Title: PCM1 (Phosphoacetylglucosamine mutase) in Saccharomyces cerevisiae

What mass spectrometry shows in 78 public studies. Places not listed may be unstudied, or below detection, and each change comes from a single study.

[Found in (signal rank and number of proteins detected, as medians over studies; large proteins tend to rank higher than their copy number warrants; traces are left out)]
  cultured cells | #820 of 3200 (74 studies, middle half 660 to 1000)
  meiotic cells | #1100 of 2600 (1 study)
  colonies | #1400 of 2500 (1 study)

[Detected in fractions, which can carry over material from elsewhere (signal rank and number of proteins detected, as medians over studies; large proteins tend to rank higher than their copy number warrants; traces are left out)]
  cultured cells, cytosol | #500 of 2600 (1 study)
  cultured cells, soluble fraction | #560 of 2700 (2 studies, 540 to 570)

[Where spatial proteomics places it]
  cytosol | yeast cells

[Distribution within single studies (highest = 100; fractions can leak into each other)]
  fractions of cultured cells: whole 100, ER membranes, Rtn1 immunoisolation 29, carbonate-washed membranes 13, crude membranes 12
  fractions of cultured cells: cytosol 100, 3,000 g pellet 27, 1,000 g pellet 22, 12,000 g pellet 22, down to 78,000 g pellet 2

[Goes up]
  nitrogen limitation (C/N 50) vs carbon limitation [Saccharomyces cerevisiae chemostat cultures at dilution rate 0.2 per hour]: 1.4× (n=2)
  Hsf1 depletion with Msn2/Msn4 deletion vs wild type, at 37 °C for 60 min [Saccharomyces cerevisiae cells]: 3.4× (n=3)

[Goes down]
  37 °C for 60 min vs 25 °C, wild type [Saccharomyces cerevisiae cells]: 3.9× (n=3)
  0.45 mM H2O2 (15 min) vs untreated, monosome fraction [sucrose gradient fractions of formaldehyde-crosslinked cytoplasmic extracts from Saccharomyces cerevisiae BY4741 cells]: 3.4× (n=4)
  10 mM 3-AT (15 min) vs untreated, monosome fraction [sucrose gradient fractions of formaldehyde-crosslinked cytoplasmic extracts from Saccharomyces cerevisiae BY4741 cells]: 3.5× (n=4)

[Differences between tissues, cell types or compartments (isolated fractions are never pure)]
  Elo3-isolated ER membranes vs whole cell lysate [Saccharomyces cerevisiae cells expressing Elo3 bait grown in SCD complete medium]: 4.2× lower (n=3)
  Rtn1-isolated ER membranes vs whole cell lysate [Saccharomyces cerevisiae cells expressing Rtn1 bait grown in SCD complete medium]: 4× lower (n=3)